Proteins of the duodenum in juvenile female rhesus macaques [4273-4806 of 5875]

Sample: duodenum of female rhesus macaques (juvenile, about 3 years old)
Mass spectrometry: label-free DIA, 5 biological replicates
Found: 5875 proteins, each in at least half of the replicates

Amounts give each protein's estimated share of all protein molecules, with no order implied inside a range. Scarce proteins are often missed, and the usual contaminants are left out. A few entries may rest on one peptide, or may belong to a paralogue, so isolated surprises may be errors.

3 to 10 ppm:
A0A1D5Q0B6; A0A1D5Q108; A0A1D5Q1H1; A0A1D5Q1M9; A0A1D5Q2L9; A0A1D5Q3X8; A0A1D5Q4P4; A0A1D5Q5Y1; A0A1D5Q612; A0A1D5Q685; A0A1D5Q6T1; A0A1D5Q938; A0A1D5Q9Z2 (SEA domain-containing protein); A0A1D5QC93; A0A1D5QCF9; A0A1D5QDW5; A0A1D5QEA3; A0A1D5QEY6; A0A1D5QF62; A0A1D5QFJ4; A0A1D5QKT2; A0A1D5QM15; A0A1D5QM68; A0A1D5QMJ9; A0A1D5QNT4; A0A1D5QNW3; A0A1D5QPK3; A0A1D5QQD8; A0A1D5QR76.
A0A1D5QRF5; A0A1D5QTV7; A0A1D5QVV4; A0A1D5QWC7; A0A1D5QWG2; A0A1D5QWN5 (Ig-like domain-containing protein); A0A1D5QY08; A0A1D5QZ30; A0A1D5R1D9; A0A1D5R1J4; A0A1D5R289; A0A1D5R3Z0; A0A1D5R5B2; A0A1D5R6S6; A0A1D5R749; A0A1D5R805; A0A1D5RAZ0; A0A1D5RAZ4; A0A1D5RBF7; A0A1D5RCC9; A0A1D5RCH0; A0A1D5RCY5; A0A1D5RE69 (NADH dehydrogenase [ubiquinone] 1 beta subcomplex subunit 8, mitochondrial); A0A1D5RJ86; A0A1D5RJS4; A1BG (Alpha-1-B glycoprotein); AAAS (Aladin); ABCA8 (ATP binding cassette subfamily A member 8); ABCB8 (Mitochondrial potassium channel ATP-binding subunit).
ABCF3 (ATP-binding cassette sub-family F member 3); ABHD3 (Phospholipase ABHD3); ACACA (Acetyl-CoA carboxylase 1); ACBD6 (Acyl-CoA-binding domain-containing protein 6); ACE2 (Angiotensin-converting enzyme); ACSF3 (Malonate--CoA ligase ACSF3, mitochondrial); ACSS3 (Acyl-CoA synthetase short-chain family member 3, mitochondrial); ACTR5 (Actin-related protein 5); ACTR8 (Actin-related protein 8); ADSSL1 (Adenylosuccinate synthetase isozyme 1); AES (Amino-terminal enhancer of split isoform b); AKAP8 (A-kinase anchoring protein 8); ALG1 (Chitobiosyldiphosphodolichol beta-mannosyltransferase); AMPD3 (AMP deaminase); ANKLE2 (Ankyrin repeat and LEM domain-containing protein 2); ANKMY2 (Ankyrin repeat and MYND domain-containing protein 2); AP1S2 (AP complex subunit sigma); APBB1IP (Amyloid beta A4 precursor protein-binding family B member 1-interacting protein); APLP2 (Amyloid beta precursor like protein 2); ARAF (non-specific serine/threonine protein kinase); ARB2A (ARB2 cotranscriptional regulator A); ARHGAP4 (Rho GTPase activating protein 4); ARHGAP45 (Rho GTPase-activating protein 45); ARHGEF10 (Rho guanine nucleotide exchange factor 10); ARL15 (ADP-ribosylation factor-like protein 15); ASAP2 (ArfGAP with SH3 domain, ankyrin repeat and PH domain 2); ASMTL (N-acetylserotonin O-methyltransferase-like protein isoform 1); AXL (receptor protein-tyrosine kinase); AZGP1 (Zinc-alpha-2-glycoprotein).
BCAP29 (tRNA-dihydrouridine(20a/20b) synthase [NAD(P)+]-like); BCAS2 (Pre-mRNA-splicing factor SPF27); BCAT1 (Branched-chain-amino-acid aminotransferase); BCO2 (Carotenoid-cleaving dioxygenase, mitochondrial); BIRC6 (Dual E2 ubiquitin-conjugating enzyme/E3 ubiquitin-protein ligase BIRC6); BOP1 (Ribosome biogenesis protein BOP1); BPI (Bactericidal permeability-increasing protein); BRCC3 (Lys-63-specific deubiquitinase); C14H11orf98 (Integrator complex subunit 5); C1H1orf50 (Chromosome 1 C1orf50 homolog); C1orf69 (Putative transferase CAF17, mitochondrial); C5 (Complement C5); C9orf142 (PAXX non-homologous end joining factor); CA13 (Carbonic anhydrase); CALCOCO2 (Calcium-binding and coiled-coil domain-containing protein 2); CALU (Calumenin); CAMP (Cathelicidin antimicrobial peptide); CAPN7 (Calpain-7); CCDC132 (Coiled-coil domain-containing protein 132 isoform a); CCDC51 (Coiled-coil domain containing 51); CCS (Copper chaperone for superoxide dismutase); CD163L1 (CD163 molecule like 1); CD93 (Complement component C1q receptor); CDC42BPB (Serine/threonine-protein kinase MRCK beta); CDCP1 (CUB domain containing protein 1); CDHR5 (Cadherin-related family member 5); CHERP (Calcium homeostasis endoplasmic reticulum protein); CHL1 (Neural cell adhesion molecule L1-like protein); CHTOP (Chromatin target of PRMT1).
CIAO2B (Cytosolic iron-sulfur assembly component 2B); CNOT9 (CCR4-NOT transcription complex subunit 9); COG4 (Conserved oligomeric Golgi complex subunit 4); COG6 (Conserved oligomeric Golgi complex subunit 6); COMMD10 (COMM domain containing 10); COMMD2 (COMM domain containing 2); COPZ2 (Coatomer subunit zeta); CRNKL1 (Crooked neck-like protein 1); CRYBG1 (Crystallin beta-gamma domain containing 1); CXADR (CXADR Ig-like cell adhesion molecule); CYBC1 (Essential for reactive oxygen species protein); CYP2C18 (unspecific monooxygenase); CYRIA (CYFIP related Rac1 interactor A); DAAM2 (Dishevelled associated activator of morphosis 2); DCAF11 (DDB1- and CUL4-associated factor 11); DCLK1 (Serine/threonine-protein kinase DCLK1); DCTD (Deoxycytidylate deaminase); DDX41 (Probable ATP-dependent RNA helicase DDX41); DDX50 (ATP-dependent RNA helicase DDX50); DHRS7B (Dehydrogenase/reductase SDR family member 7B); DHX16 (Pre-mRNA-splicing factor ATP-dependent RNA helicase DHX16); DHX36 (ATP-dependent DNA/RNA helicase DHX36); DIAPH2 (Diaphanous related formin 2); DNAJB6 (DnaJ heat shock protein family (Hsp40) member B6); DNMT1 (DNA (cytosine-5)-methyltransferase); DOCK2 (Dedicator of cytokinesis 2); DTD2 (D-aminoacyl-tRNA deacylase 2); DYNLT3 (Dynein light chain Tctex-type 3); EBNA1BP2 (rRNA-processing protein EBP2).
EDC4 (Enhancer of mRNA-decapping protein 4); EGFR (Receptor protein-tyrosine kinase); EGK_00034 (Huntingtin); EGK_00225 (Serine/threonine-protein kinase mTOR); EGK_00358 (Leucine zipper protein 1); EGK_00434 (Sodium/hydrogen exchanger); EGK_00506 (Tyrosine-protein kinase); EGK_00754 (Epidermal growth factor receptor substrate 15); EGK_01228 (Threonine--tRNA ligase, mitochondrial); EGK_01715 (Specifically androgen-regulated gene protein); EGK_01830 (Complement factor H); EGK_02151 (ATP-binding cassette sub-family B member 10, mitochondrial); EGK_03025 (2-amino-3-ketobutyrate coenzyme A ligase, mitochondrial); EGK_03188 (Selenoprotein O); EGK_03416 (Guanylate cyclase); EGK_04303 (CAP-Gly domain-containing protein); EGK_04593 (ITPR-interacting domain-containing protein); EGK_05197 (Calpain-13); EGK_05325 (Proteasome activator complex subunit 4); EGK_05436 (Exocyst complex component); EGK_06509 (Olfactomedin-like protein 1); EGK_06975 (Vacuolar protein sorting-associated protein 11 homolog); EGK_07479 (Structural maintenance of chromosomes protein); EGK_08266 (RNA demethylase ALKBH5); EGK_08626 (Synergin gamma); EGK_09052 (Cytosolic endo-beta-N-acetylglucosaminidase); EGK_09337 (Copper-transporting ATPase 2); EGK_09527 (Serine/threonine-protein phosphatase 4 regulatory subunit 1); EGK_09586 (Laminin subunit alpha-3).
EGK_09827 (WD repeat-containing protein 18); EGK_10300 (Plasmalemma vesicle protein 1); EGK_10358 (EXPERA domain-containing protein); EGK_10696 (IRG-type G domain-containing protein); EGK_10923 (Napsin-A); EGK_11500 (TATA element modulatory factor 1 TATA binding domain-containing protein); EGK_11528 (Acyl-coenzyme A oxidase); EGK_12249 (NCBP2 antisense 2 (head to head)); EGK_12556 (GP-PDE domain-containing protein); EGK_12973 (Uncharacterized protein); EGK_13027 (Synaptic vesicle membrane protein VAT-1-like protein-like protein); EGK_13136 (Transcription factor 25); EGK_13404 (MICAL like 2); EGK_13448 (WD repeat domain phosphoinositide-interacting protein 2); EGK_14420 (Receptor-interacting serine/threonine-protein kinase 1); EGK_15403 (Golgi-associated PDZ and coiled-coil motif-containing protein); EGK_15610 (Adhesion G protein-coupled receptor A3); EGK_16133 (ATP-binding cassette sub-family E member 1); EGK_16174 (Pleiotropic regulator 1); EGK_16402 (Zinc finger RNA-binding protein); EGK_16541 (Neurolysin, mitochondrial); EGK_16655 (DNA repair protein XRCC4); EGK_17177 (pancreatic elastase II); EGK_17385 (Complex I intermediate-associated protein 30, mitochondrial); EGK_18416 (GOLD domain-containing protein); EGK_18849 (Rab11 family-interacting protein 2); EGK_18863 (Transforming acidic coiled-coil-containing protein C-terminal domain-containing protein); EGK_19943 (Uncharacterized protein); EGK_19960 (Pyridine nucleotide-disulfide oxidoreductase domain-containing protein 2).
EGK_20902 (Cohesin subunit SA); EGK_21572 (Di-N-acetylchitobiase); EIF4G3 (Eukaryotic translation initiation factor 4 gamma 3); ELMO1 (Engulfment and cell motility 1); ELP2 (Elongator complex protein 2); EMC3 (ER membrane protein complex subunit 3); ENPP4 (Bis(5'-adenosyl)-triphosphatase ENPP4); ENPP6 (Glycerophosphocholine cholinephosphodiesterase ENPP6); ERAP2 (Aminopeptidase); ERO1B (Endoplasmic reticulum oxidoreductase 1 beta); ESPN (Espin); EXOC5 (Exocyst complex component 5); EXOSC5 (Exosome complex component RRP46); EXOSC7 (Exosome component 7); EXOSC8 (Exosome complex component RRP43); F2 (Prothrombin); F6PJ36; F6Q1W7; F6Q2K2; F6S5A2; F6S703; F6SI61; F6VDM0; F6VTE1; F6W9R6; F6WRA7; F6Y5F5; F6YNU9; F6ZE75.
F7A5M4; F7BID8; F7BTC4; F7BXC4; F7C5L8; F7C878; F7CVA5; F7CVX8; F7DZP0; F7FDP9; F7FET2; F7G890; F7GKC7; F7GVL8; F7GVL9; F7GVM8; F7GYD1; F7HF51; F7HI13; F7HKR1; F7HM20; F7HN41; F7HQM6; F7HRB8; F7HTW4; FADD (FAS-associated death domain protein); FAM105B (OTU deubiquitinase with linear linkage specificity); FARP1 (FERM, ARHGEF and pleckstrin domain-containing protein 1); FASTKD5 (FAST kinase domains 5).
FBLN2 (Fibulin-2); FBXO42 (F-box protein 42); FKBP15 (peptidylprolyl isomerase); FMO4 (Flavin-containing monooxygenase); FMOD (Fibromodulin); FOCAD (Focadhesin); FOXK1 (Forkhead box protein K1); FOXRED1 (FAD-dependent oxidoreductase domain-containing protein 1); FTO (Alpha-ketoglutarate-dependent dioxygenase FTO); FUK (L-fucose kinase); FXR2 (FMR1 autosomal homolog 2); G7N927; G7NGU1; GABPA (GA-binding protein alpha chain); GALNT1 (Polypeptide N-acetylgalactosaminyltransferase); GAMT (Guanidinoacetate N-methyltransferase); GATC (Glutamyl-tRNA(Gln) amidotransferase subunit C, mitochondrial); GBF1 (Golgi-specific brefeldin A-resistance guanine nucleotide exchange factor 1); GBP3 (Guanylate-binding protein 3); GDPGP1 (GDP-D-glucose phosphorylase 1); GFM2 (Ribosome-releasing factor 2, mitochondrial); GGA3 (Golgi associated, gamma adaptin ear containing, ARF binding protein 3); GIT1 (GIT ArfGAP 1); GNPAT (Dihydroxyacetone phosphate acyltransferase); GOLGA4 (Golgin subfamily A member 4 isoform 1); GOLT1B (Golgi transport 1B); GPCPD1 (Glycerophosphocholine phosphodiesterase GPCPD1); GPLD1 (Phosphatidylinositol-glycan-specific phospholipase D); GPSM3 (G protein signaling modulator 3).
GSTA4 (glutathione transferase); H9FWB0; HEATR5B (HEAT repeat-containing protein 5B); HECTD1 (E3 ubiquitin-protein ligase); HEXIM1 (HEXIM P-TEFb complex subunit 1); HIKESHI (Protein Hikeshi); HRAS (small monomeric GTPase); HSPBP1 (Hsp70-binding protein 1); HYPK (Huntingtin interacting protein K); IDO1 (Indoleamine 2,3-dioxygenase 1); IFI16 (Interferon gamma inducible protein 16); IGFBP5 (Insulin-like growth factor-binding protein 5); IKBKG (NF-kappa-B essential modulator); INTS1 (Integrator complex subunit 1); INTS7 (Integrator complex subunit 7); ISCU (Iron-sulfur cluster assembly enzyme ISCU); ISG15 (Ubiquitin-like protein ISG15); ITGA9 (Integrin alpha-9); ITIH1 (Inter-alpha-trypsin inhibitor heavy chain H1); ITIH4 (Inter-alpha-trypsin inhibitor heavy chain 4); KCTD14 (Potassium channel tetramerization domain containing 14); KIAA2013 (KIAA2013); KLKB1 (Plasma kallikrein); LIMD1 (LIM domain-containing protein 1); LOC694538 (Guanylate binding protein 3); LOC695158 (Guanylate binding protein 7); LONP2 (Lon protease homolog 2, peroxisomal); LRPAP1 (LDL receptor related protein associated protein 1); LSG1 (Large subunit GTPase 1 homolog).
LTBP1 (Latent transforming growth factor beta binding protein 1); LYAR (Cell growth-regulating nucleolar protein); MACF1 (Microtubule actin crosslinking factor 1); MAD2L1 (Mitotic spindle assembly checkpoint protein MAD2A); Mamu-F (MHC class I protein); MAP3K3 (mitogen-activated protein kinase kinase kinase); MARS2 (Methionine--tRNA ligase, mitochondrial); MBLAC2 (Acyl-coenzyme A thioesterase MBLAC2); MFSD10 (Major facilitator superfamily domain-containing protein 10); MGME1 (Mitochondrial genome maintenance exonuclease 1); MKI67 (Marker of proliferation Ki-67); MMAA (Metabolism of cobalamin associated A); MOB3B (MOB kinase activator 3B); MOSPD2 (Motile sperm domain-containing protein 2); MOV10 (RNA helicase); MPP7 (MAGUK p55 subfamily member 7); MPZL1 (Myelin protein zero like 1); MRC2 (C-type mannose receptor 2); MRPL33 (Large ribosomal subunit protein bL33m); MRPS21 (28S ribosomal protein S21, mitochondrial); MRPS33 (Small ribosomal subunit protein mS33); MSH2 (DNA mismatch repair protein); MSI2 (Musashi RNA binding protein 2); MUTED (Biogenesis of lysosome-related organelles complex 1 subunit 5); MYO1F (Myosin IF); MYO5B (Unconventional myosin-Vb); NAA25 (N-alpha-acetyltransferase 25, NatB auxiliary subunit); NAGLU (Alpha-N-acetylglucosaminidase); NAT10 (RNA cytidine acetyltransferase).
NCDN (Neurochondrin); NCK1 (Cytoplasmic protein); NDST1 (N-deacetylase and N-sulfotransferase 1); NDUFAF7 (Protein arginine methyltransferase NDUFAF7); NECTIN2 (Nectin cell adhesion molecule 2); NEDD4 (E3 ubiquitin-protein ligase); NEGR1 (Neuronal growth regulator 1); NELFCD (Negative elongation factor complex member C/D); NEMF (Ribosome quality control complex subunit NEMF); NFIC (Nuclear factor 1); NFIX (Nuclear factor 1); NHEJ1 (Non-homologous end-joining factor 1); NHLRC3 (NHL repeat-containing protein 3); NMD3 (60S ribosomal export protein NMD3); NOC2L (NOC2 like nucleolar associated transcriptional repressor); NOS1 (Nitric oxide synthase); NPC1 (NPC intracellular cholesterol transporter 1); NUB1 (NEDD8 ultimate buster 1); NUDT16L1 (Tudor-interacting repair regulator protein); OAS3 (2'-5'-oligoadenylate synthase 3); OCRL (Inositol polyphosphate 5-phosphatase OCRL); OGT (UDP-N-acetylglucosamine--peptide N-acetylglucosaminyltransferase 110 kDa subunit); OTUD6B (ubiquitinyl hydrolase 1); PABPC4L (Poly(A) binding protein cytoplasmic 4 like); PARP10 (Poly [ADP-ribose] polymerase); PARS2 (Probable proline--tRNA ligase, mitochondrial); PCDH1 (Protocadherin 1); PCID2 (PCI domain-containing protein 2); PCIF1 (mRNA (2'-O-methyladenosine-N(6)-)-methyltransferase).
PDCD11 (Protein RRP5 homolog); PDK2 (Protein-serine/threonine kinase); PES1 (Pescadillo homolog); PEX14 (Peroxisomal membrane protein PEX14); PGAP1 (GPI inositol-deacylase); PHC3 (Polyhomeotic homolog 3); PHLDB1 (Pleckstrin homology-like domain family B member 1); PIGK (GPI-anchor transamidase); PIGS (Phosphatidylinositol glycan anchor biosynthesis class S); PIGU (Phosphatidylinositol glycan anchor biosynthesis class U); PIP4K2A (Phosphatidylinositol 5-phosphate 4-kinase type-2 alpha); PKP3 (Plakophilin 3); PLD1 (Phospholipase); PLEKHA5 (Pleckstrin homology domain containing A5); PLSCR4 (Phospholipid scramblase); PLVAP (Plasmalemma vesicle associated protein); PM20D2 (Xaa-Arg dipeptidase); PNPLA6 (lysophospholipase); POGZ (Pogo transposable element with ZNF domain); POLR1B (Tubulin--tyrosine ligase); POLR2G (DNA-directed RNA polymerase subunit); POLR2L (DNA-directed RNA polymerases I, II, and III subunit RPABC5); PPFIA1 (PTPRF interacting protein alpha 1); PPIL4 (Peptidyl-prolyl cis-trans isomerase); PPP4R3A (SMEK homolog 1); PPP6R2 (Protein phosphatase 6 regulatory subunit 2); PRKCB (Protein kinase C); PRKD2 (Serine/threonine-protein kinase); PRKRA (Interferon-inducible double-stranded RNA-dependent protein kinase activator A).
PRP4K (Serine/threonine-protein kinase PRP4 homolog); PSMG1 (Proteasome assembly chaperone 1); PSTPIP2 (Proline-serine-threonine phosphatase interacting protein 2); PTK2 (Focal adhesion kinase 1); PTK2B (Protein-tyrosine kinase 2-beta); PTPN12 (Tyrosine-protein phosphatase non-receptor type 12); PTPN18 (protein-tyrosine-phosphatase); QSOX2 (Sulfhydryl oxidase); RABEP2 (Rab GTPase-binding effector protein 2); RABGAP1 (Rab GTPase-activating protein 1); RABGAP1L (Rab GTPase-activating protein 1-like); RABGGTA (Geranylgeranyl transferase type-2 subunit alpha); RAD54L2 (Helicase ARIP4); RANBP3 (Ran-binding protein 3); RASAL3 (RAS protein activator like-3); RASGEF1C (RasGEF domain family member 1C); RB1 (Retinoblastoma-associated protein); RCOR1 (REST corepressor 1); RMDN2 (Regulator of microtubule dynamics protein 2); RNF113A (RING finger protein 113A); RNF123 (E3 ubiquitin-protein ligase RNF123); S100A9 (Protein S100); SASH3 (SAM and SH3 domain containing 3); SCAMP1 (Secretory carrier-associated membrane protein); SCAMP5 (Secretory carrier-associated membrane protein); SCARF2 (Kelch-like protein 22); SEC24B (SEC24 homolog B, COPII coat complex component); SEC63 (Translocation protein SEC63 homolog); SELENOT (Selenoprotein T).
SEPSECS (O-phosphoseryl-tRNA(Sec) selenium transferase); SETD3 (protein-histidine N-methyltransferase); SF3B5 (Splicing factor 3B subunit 5); SH3KBP1 (SH3 domain-containing kinase-binding protein 1); SIAE (Sialate O-acetylesterase); SIN3A (Paired amphipathic helix protein Sin3a); SKIC3 (Superkiller complex protein 3); SLC25A15 (Mitochondrial ornithine transporter 1); SLC4A1AP (Solute carrier family 4 member 1 adaptor protein); SLC5A4 (Solute carrier family 5 member 4); SMCHD1 (Structural maintenance of chromosomes flexible hinge domain-containing protein 1); SMG1 (Serine/threonine-protein kinase SMG1); SMTN (Smoothelin); SMYD5 (Protein-lysine N-trimethyltransferase SMYD5); SNTB1 (Beta-1-syntrophin); SNX17 (Sorting nexin-17); SNX4 (Sorting nexin-4); SPAST (Spastin); SPG21 (Maspardin); SPHK2 (sphingosine kinase); SPTB (Spectrin beta chain); ST14 (matriptase); STAR (U6 snRNA-associated Sm-like protein LSm1); STX5 (Syntaxin-5); STXBP5 (Syntaxin-binding protein 5); SUGP2 (SURP and G-patch domain containing 2); SUPT6H (Transcription elongation factor SPT6); SURF1 (SURF1-like protein); SYP (Synaptophysin).
TACO1 (Translational activator of cytochrome c oxidase 1); TAPBPL (Tapasin-related protein); TBC1D10B (Septin-1); TBC1D9B (TBC1 domain family member 9B); TBK1 (Serine/threonine-protein kinase TBK1); TFCP2 (Transcription factor CP2); THNSL1 (Threonine synthase-like 1); THOC1 (THO complex subunit 1); THOC2 (THO complex subunit 2); THOC3 (THO complex subunit 3); TIMMDC1 (Complex I assembly factor TIMMDC1, mitochondrial); TMEM192 (Transmembrane protein 192); TMEM245 (Transmembrane protein 245); TMEM87A (Transmembrane protein 87A); TMTC3 (Protein O-mannosyl-transferase TMTC3); TMX3 (Protein disulfide-isomerase TMX3); TOR1B (Torsin family 1 member B); TP53BP1 (TP53-binding protein 1); TP53I11 (Tumor protein p53-inducible protein 11); TRAPPC11 (Trafficking protein particle complex subunit 11); TRIM22 (Tripartite motif-containing protein 5); TRIM32 (E3 ubiquitin-protein ligase TRIM32); TRIM56 (E3 ubiquitin-protein ligase TRIM56); TRIP11 (Thyroid receptor-interacting protein 11); TRIP12 (E3 ubiquitin-protein ligase); TSPAN15 (Tetraspanin); TSR1 (Pre-rRNA-processing protein TSR1 homolog); TUBGCP2 (Gamma-tubulin complex component); TUT7 (Terminal uridylyl transferase 7).
TYK2 (Tyrosine-protein kinase); UBAP2L (Ubiquitin associated protein 2 like); UBE2O ((E3-independent) E2 ubiquitin-conjugating enzyme); UBE3C (Ubiquitin-protein ligase E3C); UBXN6 (UBX domain-containing protein 6); UFSP2 (Ufm1-specific protease 2); UGT2A3 (UDP-glucuronosyltransferase); UGT8 (2-hydroxyacylsphingosine 1-beta-galactosyltransferase); UNC119B (Protein unc-119 homolog B); UPF2 (UPF2 regulator of nonsense mediated mRNA decay); USE1 (Vesicle transport protein USE1); USP24 (Ubiquitin carboxyl-terminal hydrolase 24); USP8 (Ubiquitin carboxyl-terminal hydrolase 8); UTP18 (U3 small nucleolar RNA-associated protein 18 homolog); UTP4 (UTP4 small subunit processome component); UTP6 (U3 small nucleolar RNA-associated protein 6 homolog); VAC14 (Protein VAC14 homolog); VAV2 (Guanine nucleotide exchange factor VAV2); VPS35L (VPS35 endosomal protein-sorting factor-like); VPS37C (VPS37C subunit of ESCRT-I); VPS39 (VPS39 subunit of HOPS complex); VPS53 (Vacuolar protein sorting-associated protein 53 homolog); VRK3 (Serine/threonine-protein kinase VRK3); W8JFQ6 (MHC class II antigen); WAPL (Wings apart-like protein homolog); WASH1 (WAS protein family homolog 1); WASHC4 (WASH complex subunit 4); WASHC5 (WASH complex subunit 5); WDFY1 (WD repeat and FYVE domain-containing protein 1).
WDR13 (WD repeat-containing protein 13); WDR43 (WD repeat-containing protein 43); WDR45 (WD repeat domain phosphoinositide-interacting protein 4); ZBTB7A (Zinc finger and BTB domain-containing protein 7A); ZC3H14 (Zinc finger CCCH domain-containing protein 14); ZFYVE21 (Zinc finger FYVE-type containing 21); ZNF22 (Zinc finger protein 22); ZNF311 (Zinc finger protein 311); ZNF638 (Zinc finger protein 638); ZPR1 (Zinc finger protein ZPR1); ZSCAN18 (Zinc finger and SCAN domain containing 18); ZW10 (Centromere/kinetochore protein zw10 homolog).